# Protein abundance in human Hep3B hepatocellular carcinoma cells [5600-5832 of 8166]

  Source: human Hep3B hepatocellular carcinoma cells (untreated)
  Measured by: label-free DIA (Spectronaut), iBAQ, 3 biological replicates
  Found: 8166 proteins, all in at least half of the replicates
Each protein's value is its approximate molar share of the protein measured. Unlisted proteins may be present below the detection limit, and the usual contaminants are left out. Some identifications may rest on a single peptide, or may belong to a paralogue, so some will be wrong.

DNAJC5 (DnaJ homolog subfamily C member 5): 3 ppm; CD81 (CD81 antigen): 3 ppm; SRCAP (Helicase SRCAP): 3 ppm; ARID2 (AT-rich interactive domain-containing protein 2): 3 ppm; FMO5 (Flavin-containing monooxygenase 5): 3 ppm; CDC45 (Cell division control protein 45 homolog): 3 ppm; CROT (Peroxisomal carnitine O-octanoyltransferase): 3 ppm; ITPK1 (Inositol-tetrakisphosphate 1-kinase): 3 ppm.
WDR62 (WD repeat-containing protein 62): 3 ppm; GET1 (Guided entry of tail-anchored proteins factor 1): 3 ppm; MTERF4 (Transcription termination factor 4, mitochondrial): 3 ppm; SIRT2 (NAD-dependent protein deacetylase sirtuin-2): 3 ppm; ZDHHC20 (Palmitoyltransferase ZDHHC20): 3 ppm; MIDEAS (Mitotic deacetylase-associated SANT domain protein): 3 ppm; LDB1 (LIM domain-binding protein 1): 3 ppm; GOLM2 (Protein GOLM2): 3 ppm.
PHRF1 (PHD and RING finger domain-containing protein 1): 3 ppm; PARG (Poly(ADP-ribose) glycohydrolase): 3 ppm; MED25 (Mediator of RNA polymerase II transcription subunit 25): 3 ppm; N4BP2 (NEDD4-binding protein 2): 3 ppm; HOMER1 (Homer protein homolog 1): 3 ppm; EHBP1L1 (EH domain-binding protein 1-like protein 1): 3 ppm; CENPU (Centromere protein U): 3 ppm; PTPRD (Receptor-type tyrosine-protein phosphatase delta): 3 ppm.
EP300 (Histone acetyltransferase p300): 3 ppm; SETDB2 (Histone-lysine N-methyltransferase SETDB2): 3 ppm; EMILIN1 (EMILIN-1): 3 ppm; UBP1 (Upstream-binding protein 1): 3 ppm; IRS2 (Insulin receptor substrate 2): 3 ppm; AP5Z1 (AP-5 complex subunit zeta-1): 3 ppm; METTL2B (tRNA N(3)-cytidine methyltransferase METTL2B): 3 ppm; ARHGEF40 (Rho guanine nucleotide exchange factor 40): 3 ppm.
ARHGAP45 (Rho GTPase-activating protein 45): 2.9 ppm; RHOF (Rho-related GTP-binding protein RhoF): 2.9 ppm; MTG2 (Mitochondrial ribosome-associated GTPase 2): 2.9 ppm; P3H2 (Prolyl 3-hydroxylase 2): 2.9 ppm; SMG1 (Serine/threonine-protein kinase SMG1): 2.9 ppm; MAGI1 (Membrane-associated guanylate kinase, WW and PDZ domain-containing protein 1): 2.9 ppm; MEX3A (RNA-binding protein MEX3A): 2.9 ppm; ZNF609 (Zinc finger protein 609): 2.9 ppm.
ZFP36L2 (mRNA decay activator protein ZFP36L2): 2.9 ppm; VPS13A (Intermembrane lipid transfer protein VPS13A): 2.9 ppm; CYTH2 (Cytohesin-2): 2.9 ppm; VAMP4 (Vesicle-associated membrane protein 4): 2.9 ppm; CFAP36 (Cilia- and flagella-associated protein 36): 2.9 ppm; NHSL1 (NHS-like protein 1): 2.9 ppm; SLC44A1 (Choline transporter-like protein 1): 2.9 ppm; TBC1D22B (TBC1 domain family member 22B): 2.9 ppm.
URB1 (Nucleolar pre-ribosomal-associated protein 1): 2.9 ppm; HIRA (Protein HIRA): 2.9 ppm; PTGFRN (Prostaglandin F2 receptor negative regulator): 2.9 ppm; C1GALT1C1 (C1GALT1-specific chaperone 1): 2.9 ppm; ELOVL7 (Very long chain fatty acid elongase 7): 2.9 ppm; CKAP2 (Cytoskeleton-associated protein 2): 2.9 ppm; MAPK8IP3 (C-Jun-amino-terminal kinase-interacting protein 3): 2.9 ppm; GLRX (Glutaredoxin-1): 2.9 ppm.
YBEY (Endoribonuclease YbeY): 2.9 ppm; BCL9L (B-cell CLL/lymphoma 9-like protein): 2.9 ppm; APPL2 (DCC-interacting protein 13-beta): 2.9 ppm; ILRUN (Protein ILRUN): 2.9 ppm; SGTB (Small glutamine-rich tetratricopeptide repeat-containing protein beta): 2.9 ppm; MAP4K5 (Mitogen-activated protein kinase kinase kinase kinase 5): 2.9 ppm; BIRC6 (Dual E2 ubiquitin-conjugating enzyme/E3 ubiquitin-protein ligase BIRC6): 2.9 ppm; NOM1 (Nucleolar MIF4G domain-containing protein 1): 2.9 ppm.
ETNK1 (Ethanolamine kinase 1): 2.9 ppm; LRRC8A (Volume-regulated anion channel subunit LRRC8A): 2.9 ppm; OGA (Protein O-GlcNAcase): 2.9 ppm; BLTP3A (Bridge-like lipid transfer protein family member 3A): 2.9 ppm; NFIA (Nuclear factor 1 A-type): 2.9 ppm; C1orf174 (UPF0688 protein C1orf174): 2.9 ppm; ATF2 (Cyclic AMP-dependent transcription factor ATF-2): 2.9 ppm; OXR1 (Oxidation resistance protein 1): 2.9 ppm.
CDC42BPB (Serine/threonine-protein kinase MRCK beta): 2.9 ppm; AP4M1 (AP-4 complex subunit mu-1): 2.9 ppm; SYNM (Synemin): 2.9 ppm; EPHA5 (Ephrin type-A receptor 5): 2.8 ppm; PNMA3 (Paraneoplastic antigen Ma3): 2.8 ppm; MOB3A (MOB kinase activator 3A): 2.8 ppm; INSR (Insulin receptor): 2.8 ppm; ANO10 (Anoctamin-10): 2.8 ppm.
FARS2 (Phenylalanine--tRNA ligase, mitochondrial): 2.8 ppm; SENP2 (Sentrin-specific protease 2): 2.8 ppm, found in 2 of 3; ZCRB1 (Zinc finger CCHC-type and RNA-binding motif-containing protein 1): 2.8 ppm; MAP2 (Microtubule-associated protein 2): 2.8 ppm; BMP2K (BMP-2-inducible protein kinase): 2.8 ppm; NBAS (NBAS subunit of NRZ tethering complex): 2.8 ppm; MAPK8 (Mitogen-activated protein kinase 8): 2.8 ppm; TTL (Tubulin--tyrosine ligase): 2.8 ppm.
TMEM222 (Transmembrane protein 222): 2.8 ppm; NGRN (Neugrin): 2.8 ppm; CMTM7 (CKLF-like MARVEL transmembrane domain-containing protein 7): 2.8 ppm; APOBEC3C (DNA dC->dU-editing enzyme APOBEC-3C): 2.8 ppm; NF2 (Merlin): 2.8 ppm; KDM4A (Lysine-specific demethylase 4A): 2.8 ppm; TLK2 (Serine/threonine-protein kinase tousled-like 2): 2.8 ppm; AGPAT5 (1-acyl-sn-glycerol-3-phosphate acyltransferase epsilon): 2.8 ppm.
DENND4C (DENN domain-containing protein 4C): 2.8 ppm; RNF213 (E3 ubiquitin-protein ligase RNF213): 2.8 ppm; TMEM65 (Transmembrane protein 65): 2.8 ppm; CDKN2AIPNL (CDKN2AIP N-terminal-like protein): 2.8 ppm; UPF3A (Regulator of nonsense transcripts 3A): 2.8 ppm; TAB2 (TGF-beta-activated kinase 1 and MAP3K7-binding protein 2): 2.8 ppm; PBX1 (Pre-B-cell leukemia transcription factor 1): 2.8 ppm; TMEM260 (Protein O-mannosyl-transferase TMEM260): 2.8 ppm.
TGFB2 (Transforming growth factor beta-2 proprotein): 2.8 ppm; TSC22D4 (TSC22 domain family protein 4): 2.8 ppm; RELN (Reelin): 2.8 ppm; KIF15 (Kinesin-like protein KIF15): 2.8 ppm; PNISR (Arginine/serine-rich protein PNISR): 2.8 ppm; ELL (RNA polymerase II elongation factor ELL): 2.8 ppm; ABL2 (Tyrosine-protein kinase ABL2): 2.8 ppm; MLYCD (Malonyl-CoA decarboxylase, mitochondrial): 2.8 ppm.
SMC6 (Structural maintenance of chromosomes protein 6): 2.8 ppm; IL16 (Pro-interleukin-16): 2.8 ppm; WNK2 (Serine/threonine-protein kinase WNK2): 2.8 ppm; KIAA0930 (Uncharacterized protein KIAA0930): 2.8 ppm; RPP14 (Ribonuclease P protein subunit p14): 2.8 ppm; PGS1 (CDP-diacylglycerol--glycerol-3-phosphate 3-phosphatidyltransferase, mitochondrial): 2.8 ppm; COL12A1 (Collagen alpha-1(XII) chain): 2.8 ppm; MEST (Mesoderm-specific transcript homolog protein): 2.8 ppm.
TUT7 (Terminal uridylyltransferase 7): 2.7 ppm; SERINC1 (Serine incorporator 1): 2.7 ppm; SH3BP5L (SH3 domain-binding protein 5-like): 2.7 ppm; PLEKHA1 (Pleckstrin homology domain-containing family A member 1): 2.7 ppm; ENPP4 (Bis(5'-adenosyl)-triphosphatase ENPP4): 2.7 ppm; RHBDD2 (Rhomboid domain-containing protein 2): 2.7 ppm; DPCD (Protein DPCD): 2.7 ppm; TENT4B (Terminal nucleotidyltransferase 4B): 2.7 ppm.
RAD9A (Cell cycle checkpoint control protein RAD9A): 2.7 ppm; ZKSCAN1 (Zinc finger protein with KRAB and SCAN domains 1): 2.7 ppm; PLXND1 (Plexin-D1): 2.7 ppm; UCK1 (Uridine-cytidine kinase 1): 2.7 ppm; PPP1R9A (Neurabin-1): 2.7 ppm; GM2A (Ganglioside GM2 activator): 2.7 ppm; WDR59 (GATOR2 complex protein WDR59): 2.7 ppm; AFAP1 (Actin filament-associated protein 1): 2.7 ppm.
SNX30 (Sorting nexin-30): 2.7 ppm; PUS3 (tRNA pseudouridine(38/39) synthase): 2.7 ppm; ARFGEF2 (Brefeldin A-inhibited guanine nucleotide-exchange protein 2): 2.7 ppm; DGKZ (Diacylglycerol kinase zeta): 2.7 ppm; ZFAND3 (AN1-type zinc finger protein 3): 2.7 ppm; SLC39A10 (Zinc transporter ZIP10): 2.7 ppm; FAR1 (Fatty acyl-CoA reductase 1): 2.7 ppm, found in 2 of 3; ING5 (Inhibitor of growth protein 5): 2.7 ppm.
COL6A3 (Collagen alpha-3(VI) chain): 2.7 ppm; PRKD1 (Serine/threonine-protein kinase D1): 2.7 ppm; TMEM9 (Proton-transporting V-type ATPase complex assembly regulator TMEM9): 2.7 ppm; ZNHIT6 (Box C/D snoRNA protein 1): 2.7 ppm; GBP2 (Guanylate-binding protein 2): 2.7 ppm; CYP24A1 (1,25-dihydroxyvitamin D(3) 24-hydroxylase, mitochondrial): 2.7 ppm; BIN3 (Bridging integrator 3): 2.7 ppm; ATF6 (Cyclic AMP-dependent transcription factor ATF-6 alpha): 2.7 ppm.
FHIP2A (FHF complex subunit HOOK interacting protein 2A): 2.7 ppm; RBM45 (RNA-binding protein 45): 2.7 ppm; GPSM1 (G-protein-signaling modulator 1): 2.7 ppm; CAMKK2 (Calcium/calmodulin-dependent protein kinase kinase 2): 2.7 ppm; RIOK3 (Serine/threonine-protein kinase RIO3): 2.7 ppm; ABCC1 (Multidrug resistance-associated protein 1): 2.7 ppm; DSCC1 (Sister chromatid cohesion protein DCC1): 2.7 ppm; IRAK1 (Interleukin-1 receptor-associated kinase 1): 2.7 ppm.
SELENOT (Thioredoxin reductase-like selenoprotein T): 2.7 ppm; PLA2G4A (Cytosolic phospholipase A2): 2.7 ppm; SNAPC5 (snRNA-activating protein complex subunit 5): 2.7 ppm; ZDHHC3 (Palmitoyltransferase ZDHHC3): 2.7 ppm; C9orf50 (Uncharacterized protein C9orf50): 2.7 ppm; NADSYN1 (Glutamine-dependent NAD(+) synthetase): 2.7 ppm; UBR2 (E3 ubiquitin-protein ligase UBR2): 2.6 ppm; MTO1 (5-taurinomethyluridine-[tRNA] synthase subunit MTO1, mitochondrial): 2.6 ppm.
IBTK (Inhibitor of Bruton tyrosine kinase): 2.6 ppm; TCF3 (Transcription factor E2-alpha): 2.6 ppm; WIPI1 (WD repeat domain phosphoinositide-interacting protein 1): 2.6 ppm; XRN1 (5'-3' exoribonuclease 1): 2.6 ppm; CUEDC2 (CUE domain-containing protein 2): 2.6 ppm; ANK3 (Ankyrin-3): 2.6 ppm; CHD7 (Chromodomain-helicase-DNA-binding protein 7): 2.6 ppm; SLC19A1 (Reduced folate transporter): 2.6 ppm.
BRD7 (Bromodomain-containing protein 7): 2.6 ppm; ATF7IP (Activating transcription factor 7-interacting protein 1): 2.6 ppm; TONSL (Tonsoku-like protein): 2.6 ppm; CDC37L1 (Hsp90 co-chaperone Cdc37-like 1): 2.6 ppm; SHKBP1 (SH3KBP1-binding protein 1): 2.6 ppm; B4GALT4 (Beta-1,4-galactosyltransferase 4): 2.6 ppm; KYAT1 (Kynurenine--oxoglutarate transaminase 1): 2.6 ppm; ZBTB2 (Zinc finger and BTB domain-containing protein 2): 2.6 ppm.
GPAT3 (Glycerol-3-phosphate acyltransferase 3): 2.6 ppm; EXOC6B (Exocyst complex component 6B): 2.6 ppm; PEX6 (Peroxisomal ATPase PEX6): 2.6 ppm; CUL7 (Cullin-7): 2.6 ppm; ZNF34 (Zinc finger protein 34): 2.6 ppm; KHDC4 (KH homology domain-containing protein 4): 2.6 ppm; MET (Hepatocyte growth factor receptor): 2.6 ppm; LIG4 (DNA ligase 4): 2.6 ppm.
CDPF1 (Cysteine-rich DPF motif domain-containing protein 1): 2.6 ppm, found in 2 of 3; NATD1 (Protein NATD1): 2.6 ppm, found in 2 of 3; NEK6 (Serine/threonine-protein kinase Nek6): 2.6 ppm; FAM3A (Protein FAM3A): 2.6 ppm; INAVA (Innate immunity activator protein): 2.6 ppm; INTS12 (Integrator complex subunit 12): 2.6 ppm; R3HDM1 (R3H domain-containing protein 1): 2.6 ppm; SMIM1 (Small integral membrane protein 1): 2.6 ppm.
MT-CO3 (Cytochrome c oxidase subunit 3): 2.6 ppm; PGK2 (Phosphoglycerate kinase 2): 2.6 ppm; MARK3 (MAP/microtubule affinity-regulating kinase 3): 2.6 ppm; NKAPD1 (Uncharacterized protein NKAPD1): 2.6 ppm; MED12 (Mediator of RNA polymerase II transcription subunit 12): 2.6 ppm; PBLD (Phenazine biosynthesis-like domain-containing protein): 2.6 ppm; GPC4 (Glypican-4): 2.6 ppm; ERCC6L (DNA excision repair protein ERCC-6-like): 2.6 ppm.
DPYSL4 (Dihydropyrimidinase-related protein 4): 2.6 ppm; NCAPD3 (Condensin-2 complex subunit D3): 2.6 ppm; PLEKHG2 (Pleckstrin homology domain-containing family G member 2): 2.6 ppm; WEE1 (Wee1-like protein kinase): 2.6 ppm; TRPV4 (Transient receptor potential cation channel subfamily V member 4): 2.6 ppm; BCAP29 (B-cell receptor-associated protein 29): 2.6 ppm; MAPRE3 (Microtubule-associated protein RP/EB family member 3): 2.6 ppm; PHF8 (Histone lysine demethylase PHF8): 2.6 ppm.
APBA3 (Amyloid-beta A4 precursor protein-binding family A member 3): 2.6 ppm; BRD1 (Bromodomain-containing protein 1): 2.6 ppm; MIS18A (Protein Mis18-alpha): 2.6 ppm; LRIF1 (Ligand-dependent nuclear receptor-interacting factor 1): 2.6 ppm; KIF3A (Kinesin-like protein KIF3A): 2.6 ppm; ADAM17 (Disintegrin and metalloproteinase domain-containing protein 17): 2.6 ppm; SLC6A19 (Sodium-dependent neutral amino acid transporter B(0)AT1): 2.6 ppm; RETREG2 (Reticulophagy regulator 2): 2.6 ppm.
ZNF330 (Zinc finger protein 330): 2.5 ppm; NARF (Nuclear prelamin A recognition factor): 2.5 ppm; MEN1 (Menin): 2.5 ppm; PCDHB2 (Protocadherin beta-2): 2.5 ppm; FKRP (Ribitol 5-phosphate transferase FKRP): 2.5 ppm; USP13 (Ubiquitin carboxyl-terminal hydrolase 13): 2.5 ppm; NF1 (Neurofibromin): 2.5 ppm; JMY (Junction-mediating and -regulatory protein): 2.5 ppm.
PI4KB (Phosphatidylinositol 4-kinase beta): 2.5 ppm.